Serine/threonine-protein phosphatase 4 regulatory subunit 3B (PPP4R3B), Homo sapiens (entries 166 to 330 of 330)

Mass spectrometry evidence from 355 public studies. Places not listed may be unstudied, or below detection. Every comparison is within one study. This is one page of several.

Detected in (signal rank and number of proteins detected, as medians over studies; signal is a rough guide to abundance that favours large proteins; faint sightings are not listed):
U251 cells  #3700 of 5400 (1 study)
Huh7 cells (Homo sapiens with SARS coronavirus)  #4000 of 6500 (1 study)
UT-7 cells  #3800 of 5900 (1 study)
induced pluripotent stem cells  #4400 of 7900 (10 studies, middle half 3300 to 4800)
Calu-3 cells (Homo sapiens with Severe acute respiratory syndrome coronavirus 2)  #4300 of 7400 (3 studies, 3900 to 5100)
HEL92.1.7 cells  #3800 of 5800 (1 study)
LS180 cells  #5200 of 11000 (1 study)
umbilical vein endothelial cells  #4100 of 6500 (1 study)
HL-60 cells  #3800 of 5700 (3 studies, 2600 to 3800)
trophectoderm-like cells  #4700 of 8600 (1 study)
HEK293 cells  #4300 of 7200 (18 studies, middle half 3100 to 4800)
293T cells  #4400 of 7600 (1 study)
granulosa cells  #3900 of 5700 (1 study)
SK-N-BE(2) cells  #4400 of 7600 (1 study)
A549-hACE2 cells (Homo sapiens with Severe acute respiratory syndrome coronavirus 2)  #4200 of 6700 (1 study)
A549 cells (Homo sapiens with Human adenovirus C serotype 5)  #3800 of 5600 (1 study)
MDA-MB-231-LM2 cells  #3800 of 5600 (1 study)
JJN-3 cells  #4700 of 8400 (1 study)
Caco-2 cells (Homo sapiens with Severe acute respiratory syndrome coronavirus 2)  #4400 of 7400 (1 study)
SW620 cells  #4200 of 6800 (3 studies, 3200 to 4600)
A549-hACE2 cells  #4200 of 6700 (1 study)
interventricular septum  #3800 of 5400 (1 study)
KG-1a cells  #4000 of 6000 (1 study)
MDA-MB-231 cells  #3900 of 5700 (7 studies, 1600 to 4900)
HPAC cells  #4100 of 6100 (1 study)
Huh7 cells  #4600 of 7900 (6 studies, 3600 to 5600)
293T cells (Homo sapiens with Severe acute respiratory syndrome coronavirus 2)  #4500 of 7600 (1 study)
SK-N-BE(2) cells (Homo sapiens with Human alphaherpesvirus 3)  #3900 of 5600 (1 study)
giant cell tumor of bone cells  #4400 of 7000 (1 study)
NCI-H1975 cells  #4700 of 7900 (1 study)
Calu-3 cells  #4500 of 7400 (2 studies, 4200 to 4900)
cervical squamous cell carcinoma cells  #4200 of 6300 (1 study)
LNCaP cells  #4700 of 7800 (2 studies, 4600 to 4700)
Huh7 cells (Homo sapiens with Severe acute respiratory syndrome coronavirus 2)  #4600 of 7600 (1 study)
MOLT-4 cells  #4200 of 6100 (1 study)
HCT116 cells  #4400 of 6700 (9 studies, middle half 3000 to 4700)
NCI-H292 cells  #4100 of 6000 (1 study)
fibroblasts (Homo sapiens with human cytomegalovirus)  #4400 of 6600 (1 study)
SNU-423 cells  #4400 of 6600 (1 study)
D283 Med cells  #5300 of 9600 (1 study)
mesenchymal stem cells  #4300 of 6300 (1 study)
iPSC-derived neuronal cells  #4800 of 7600 (1 study)
MV4-11 cells  #4600 of 7000 (4 studies, 3900 to 5100)
gastric cancer cell lines  #4800 of 7500 (1 study)
DLD-1 cells  #5300 of 9300 (2 studies, 4900 to 5800)
iPSC-derived cardiomyocytes  #5800 of 11000 (1 study)
SK-MEL-147 cells  #4900 of 8000 (1 study)
colon organoids  #4800 of 7500 (1 study)
KM12 cells  #4600 of 6700 (1 study)
H1299 cells  #4900 of 7500 (2 studies, 4400 to 5400)
ovarian tumor  #5100 of 8100 (2 studies)
medulloblastoma  #4800 of 7200 (1 study)
osteosarcoma cells  #4800 of 7100 (1 study)
SW1463 cells  #5300 of 8600 (1 study)
MFM223 and MDA-MB-231 cells  #4700 of 6900 (1 study)
bone marrow mesenchymal stem cells  #4800 of 7100 (1 study)
SK-MEL-2 cells  #5200 of 8000 (1 study)
LPS141 cells  #5300 of 8200 (1 study)
HEK293 Flp-In cells  #5400 of 8400 (1 study)
LM2 cells  #5100 of 7400 (1 study)
HUVEC  #5800 of 8900 (2 studies, 5500 to 6100)
ARPE-19 cells  #5700 of 8300 (1 study)
NCI-H2030 cells  #5500 of 7900 (1 study)
PSN1 cells  #5900 of 8900 (1 study)
brain endothelial cells  #5800 of 8500 (1 study)

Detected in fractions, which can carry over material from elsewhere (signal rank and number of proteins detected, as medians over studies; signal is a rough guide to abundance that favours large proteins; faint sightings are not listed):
C-33 A cells, cytoplasm  #560 of 2300 (1 study)
naive pluripotent stem cells, chromatin  #1400 of 5600 (1 study)
HEK293T cells, microsomes  #1500 of 6400 (1 study)

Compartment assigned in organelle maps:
cytosol  U2OS cells, HEK293 cells, CFBE41o- cells
nucleus  NCI-H1568 cells, NCI-H1975 cells, NCI-H2009 cells, NCI-H727 cells

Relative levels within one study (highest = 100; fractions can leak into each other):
HCC1599 cells 100, HCC2157 cells 96, MDA-MB-453 cells 79, MDA-MB-468 cells 72, down to BT-549 cells 41
MM6 cells 100, Mono-Mac-6 cells 97, NB4 cells 93, THP-1 cells 92, down to ME-1 cells 39
A375 cells 100, RPMI-7951 cells 70, SH-4 cells 52, G-361 cells 48, down to SK-MEL-1 cells 38
SU.86.86 cells 100, COR-L24 cells 8, KYSE-270 cells 4, TT cells 3
U2OS cells 100, HEK293T cells 67, RPE1 cells 57, HCT116 cells 57
fractions of neural stem cells: cytosol 100, whole 82, nucleus 26
fractions of HEK293T cells: whole 100, microsomes 60, REEP5-positive ER membrane vesicles 56

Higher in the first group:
22Rv1 prostate cancer cells vs benign RWPE-1 cells, both in MEM — human 22Rv1 prostate cancer cells vs human RWPE-1 benign prostate epithelial cells — 2.2× (n=3)
HIV-1 and SARS-CoV-2 co-infection vs mock — primary human brain astrocytes cultured from healthy cortical tissue — 1.5× (n=3)
EBV infection (2 days) vs uninfected — primary B cells isolated from human peripheral blood and cultured — 1.3× (n=3)
invasive carcinoma vs FOXJ1-negative epithelium — laser-microdissected epithelial cells from human fallopian tube lesions and high-grade serous carcinoma — 1.6× (n=6)
FLAG-UPF3A overexpression vs wild type — human HEK293 cells — quantified only in UPF3A overexpression (n=4)
day 7 vs day 0 of differentiation — human imBMEP-A immortalized bone marrow erythroid progenitor cells — 1.8× (n=8)
day 4 vs day 0 of neuronal differentiation — H9 human embryonic stem cells differentiating into induced neurons by NGN2 induction — 1.4× (n=2)
day 6 vs day 0 of neuronal differentiation — H9 human embryonic stem cells differentiating into induced neurons by NGN2 induction — 1.4× (n=2)
iPSC 201B7 vs parental dermal fibroblasts — human induced pluripotent stem cells 201B7 vs human dermal fibroblasts HDF1388 in culture — 2.6× (n=3)
day 28 of neuronal differentiation vs undifferentiated iPSCs — human KOLF2.1J iPSCs differentiated into neurons in culture — 1.5× (n=5)
HSV-1 (MOI 1, 5 days) vs mock infection — human iPSC-derived (KOLF2.1J) neurons differentiated for 21 days — 1.7× (n=3)
radioresistant vs parental (radiosensitive) — human MDA-MB-231 triple-negative breast cancer cells — 1.8× (n=3)
PC3 prostate cancer cells vs benign RWPE-1 cells, both in MEM — human PC3 prostate cancer cells vs human RWPE-1 benign prostate epithelial cells — 2.2× (n=3)

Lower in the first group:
CR-1-31-B (10 nM, 36 h) vs DMSO — human A375 melanoma cells — 1.5× (n=4)
tubercidin vs DMSO, SARS-CoV infected — human A549-ACE2 cells — quantified only in SARS-CoV DMSO (n=4)
doxycycline-induced EWSR1-FLI1 knockdown vs untreated — human A673 Ewing sarcoma cells with doxycycline-inducible EWSR1-FLI1 shRNA — 1.6× (n=3)
differentiated cells vs stem cells — differentiated epithelial cells of human colon organoids grown in vitro vs stem cells of human colon organoids grown in vitro — 1.6× (n=3)
cortical organoids (IDMA medium) vs undifferentiated iPSCs — 10-week cortical organoids differentiated from human induced pluripotent stem cells vs human induced pluripotent stem cells (UCLiOO017-A-1 line) — quantified only in iPSC (n=3)
p53 and p62 double knockdown vs control shRNA — cultured human cancer cells carrying mutant p53 R273H — 1.6× (n=2)
orthochromatic stage vs polychromatophilic stage — FACS-sorted erythroid cells from in vitro differentiation of human CD34+ hematopoietic stem and progenitor cells — 2.8× (n=4)
chronic heat stress 39 °C for 4 days vs 37 °C, Hsp90α knockout — human HEK293T cells — 1.7× (n=3)
chronic heat stress 39 °C for 4 days vs 37 °C, Hsp90β knockout — human HEK293T cells — 1.8× (n=3)
cPDS vs untreated — human HEK293T cells — 1.9× (n=5)
cysteine-free medium vs complete medium (24 h) — human HEK293T cells — 1.6× (n=4)
replicative senescent vs proliferative — NP-40-insoluble fraction of human IMR90 lung fibroblasts — 1.9× (n=4)
replicative senescent vs proliferative, both ATP-supplemented — NP-40-insoluble fraction of human IMR90 lung fibroblasts — 1.5× (n=4)
Inflachromene (5 days) vs untreated — proliferative early-passage human IMR90 lung fibroblasts — 1.9× (n=3)
Ngn2-induced neurons (18 days) vs hiPSCs — human hiPSC-derived Ngn2-induced neurons vs human hiPSCs — 3.3× (n=2)
day 7 of neuronal induction vs undifferentiated iPSCs — human iPSC-derived cells carrying doxycycline-inducible NGN2, cultured feeder-free — 2.3× (n=3)
day 14 of neuronal induction vs undifferentiated iPSCs — human iPSC-derived cells carrying doxycycline-inducible NGN2, cultured feeder-free — 2× (n=3)
day 60 vs day 5 of maturation, wild type — human iPSC-derived cardiomyocytes — 3.9× (n=3)
day 17 of differentiation vs day 0 — human induced pluripotent stem cells differentiated into keratinocytes in culture — 1.8× (n=5)
day 5 vs day 3 of doxycycline-induced NGN3 differentiation — human NGN3-inducible iPSC-derived neurons (NGN3m line) differentiated in culture — quantified only in Day 3 (n=3)
day 7 of differentiation vs day 0 iPSCs — human Ff-I01 iPSCs differentiated into hepatocyte-like cells in 2D culture — 1.8× (n=3)
day 9 of differentiation vs day 0 iPSCs — human Ff-I01 iPSCs differentiated into hepatocyte-like cells in 2D culture — 1.8× (n=3)
day 11 of differentiation vs day 0 iPSCs — human Ff-I01 iPSCs differentiated into hepatocyte-like cells in 2D culture — 1.8× (n=3)
day 13 of differentiation vs day 0 iPSCs — human Ff-I01 iPSCs differentiated into hepatocyte-like cells in 2D culture — 2.6× (n=3); this study has 2 more such comparisons
PMA vs untreated, in SNORD98-inactivated cells — human K562 cells with SNORD98 gene inactivated — 1.6× (n=4)
heat shock (0 h recovery) vs mock shock — NP-40-soluble proteins of human K562 cells — 1.4× (n=3)
heat shock (1 h recovery) vs mock shock — NP-40-soluble proteins of human K562 cells — 2× (n=3)
heat shock (2 h recovery) vs mock shock — NP-40-soluble proteins of human K562 cells — 1.4× (n=3)
imatinib-resistant ImR vs parental K562, both drug-free — human K562 chronic myeloid leukemia cells and their imatinib-resistant derivative ImR — 1.7× (n=4)
compound T (48 h) vs DMSO — human LNCaP cells — 2.3× (n=3)
long-term estrogen-deprived (LTED) vs parental, both serum-starved and unstimulated — human MCF7 breast cancer cells — 1.6× (n=3)
long-term estrogen-deprived (LTED) cells in their own estrogen-free medium vs parental cells in normal medium — human MCF7 breast cancer cells — 1.6× (n=3)
PLXNB2 siRNA knockdown vs control siRNA, both as clusters — human MDA-MB-231 breast cancer cells — 3× (n=3)
CD44 siRNA knockdown vs control — human MDA-MB-231 breast cancer cells — 1.3× (n=3)
palbociclib (7 days) vs DMSO, in serum-containing medium — human MDA-MB-231 breast cancer cells — 2.1× (n=2)
palbociclib (7 days) vs DMSO, serum-free medium for the last 24 h — human MDA-MB-231 breast cancer cells — 2.1× (n=3)
CD44 siRNA knockdown vs control — human MDA-MB-468 breast cancer cells — 1.3× (n=3)
doxycycline-induced CDS2 knockout vs DMSO vehicle — human OMM2.5 uveal melanoma cells expressing Cas9 with a doxycycline-inducible CDS2 sgRNA — 1.5× (n=3)
RMC-7977 (168 h) vs DMSO — human PANC-1 pancreatic cancer cells — 1.5× (n=3)
compound T (48 h) vs DMSO — human PC3 cells — 3.2× (n=3)
day 8 vs day 0 of neuronal induction, 2D culture — human ReNcell neural stem cells differentiated into neurons — 1.5× (n=2)
day 18 vs day 0 of neuronal induction, 2D culture — human ReNcell neural stem cells differentiated into neurons — 1.4× (n=2)
10 µM TBBPA vs DMSO (8 days) — in vitro differentiated human SGBS adipocytes — 2.4× (n=4)
differentiation for 10 days vs undifferentiated, wild type — human SH-SY5Y neuroblastoma cells — 2× (n=3)
PMA-differentiated M0 macrophages vs undifferentiated THP-1 monocytes — PMA-differentiated human THP-1 macrophages vs human THP-1 cells — 1.8× (n=3)
aging vs control — human WI-38 fibroblast cells — 2.6×

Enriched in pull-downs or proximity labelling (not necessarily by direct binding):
ARNTL pull-down vs IgG, enzalutamide-resistant 42D cells — RIME pull-downs from human 42D enzalutamide-resistant prostate cancer cells — quantified only in ARNTL 42D (n=4)
anti-PP4C vs IgG, control shRNA — immunoprecipitates from human 59M ovarian cancer cells — quantified only in ctrl PP4C IP (n=3)
anti-PPP4R3B vs IgG, control shRNA — immunoprecipitates from human 59M ovarian cancer cells — quantified only in ctrl R3B IP (n=3)
anti-PPP4R3B vs IgG, CT45 shRNA — immunoprecipitates from human 59M ovarian cancer cells — quantified only in shCT45 R3B IP (n=6)
V5-CT45 pull-down vs V5 alone — anti-V5 pull-downs from human COV318 ovarian cancer cells — quantified only in COV318 V5-CT45 (n=3)
ARNTL pull-down vs IgG, cells in FBS — RIME pull-downs from human LNCaP prostate cancer cells — quantified only in ARNTL FBS (n=4)
ARNTL pull-down vs IgG, cells treated with enzalutamide for 48 h — RIME pull-downs from human LNCaP prostate cancer cells — quantified only in ARNTL enzalutamide (n=4)
FLAG-CT45 pull-down vs FLAG alone — anti-FLAG pull-downs from human OVCAR5 cells — quantified only in FLAG-CT45 (n=3)
V5-CT45 pull-down vs V5 alone — anti-V5 pull-downs from human OVCAR5 ovarian cancer cells — quantified only in OVCAR5 V5-CT45 (n=3)
TurboID-PML wild type vs TurboID alone — streptavidin pull-downs from human U2OS cell lines stably expressing TurboID constructs — 2.7× (n=3)
TurboID-PML 3MAS mutant vs TurboID alone — streptavidin pull-downs from human U2OS cell lines stably expressing TurboID constructs — 2.9× (n=3)
TurboID-PML wild type vs TurboID alone, both with arsenic trioxide — streptavidin pull-downs from human U2OS cell lines stably expressing TurboID constructs — 2.6× (n=3)
TurboID-Δ133p53α pull-down vs TurboID alone — streptavidin pull-downs from human U2OS Flp-In T-REx cells expressing TurboID fusions, induced with tetracycline for 24 h — quantified only in Δ133p53α (n=3)
TurboID-Δ40p53α pull-down vs TurboID alone — streptavidin pull-downs from human U2OS Flp-In T-REx cells expressing TurboID fusions, induced with tetracycline for 24 h — quantified only in Δ40p53α (n=3)

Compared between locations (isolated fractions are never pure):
FOXJ1-positive vs FOXJ1-negative epithelium — laser-microdissected epithelial cells from human fallopian tube lesions and high-grade serous carcinoma — 1.6× higher (n=25)
microsomes vs cell lysate — human HEK293T cells expressing cleavable epitope-tagged REEP5 — 1.6× lower (n=3)
HT-29 cells vs iPSCs — Homo sapiens — 1.7× higher (n=3)
nucleus vs whole cell input — human neural stem cells — 2.7× lower (n=4)
nucleus vs cytosol — human neural stem cells — 3.6× lower (n=4)

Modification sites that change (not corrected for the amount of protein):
S839 phosphorylation (Q5MIZ7): vvDD-IL2 vaccinia virus infection vs mock — human PANC-1 pancreatic carcinoma cells — 1.6× lower (n=4)
S840 phosphorylation (Q5MIZ7): hypoxia and glucose deprivation vs normoxia and glucose-replete — human 5637 bladder cancer cells — quantified only in 5637 normoxia (n=3)
S840 phosphorylation (Q5MIZ7): MRTX1257 (24 h) vs DMSO — human NCI-H358 lung cancer cells — 2.1× lower (n=4)
S840 phosphorylation (Q5MIZ7): Salmonella infection (30 min) vs uninfected — human HCT116 cells — 1.7× lower (n=3)
S840 phosphorylation (Q5MIZ7): MRTX1257 (24 h) vs DMSO — human MIA PaCa-2 pancreatic cancer cells — 1.9× lower (n=4)
S840 phosphorylation (Q5MIZ7): DYRK1A(WT)-SFB overexpression vs parental — human RPE-1 retinal pigment epithelial cells — 3× lower (n=4)
S840 phosphorylation (Q5MIZ7): kinase-dead DYRK1A(K188R)-SFB vs wild-type DYRK1A-SFB overexpression — human RPE-1 retinal pigment epithelial cells — 3.1× higher (n=4)
S840 phosphorylation (Q5MIZ7): MRTX1257 (24 h) vs DMSO — human SW837 colorectal cancer cells — 1.5× lower (n=4)
T453 and/or T454 phosphorylation (Q5MIZ7): differentiated adipocytes (solvent) vs preadipocytes — differentiated human SGBS adipocytes at day 12 vs human SGBS preadipocytes — 1.9× higher (n=4)
Y745 phosphorylation (Q5MIZ7): 30 min anti-IgM stimulation vs unstimulated, both with DMSO solvent — human BL-2 Burkitt lymphoma cells — 2.7× higher (n=2)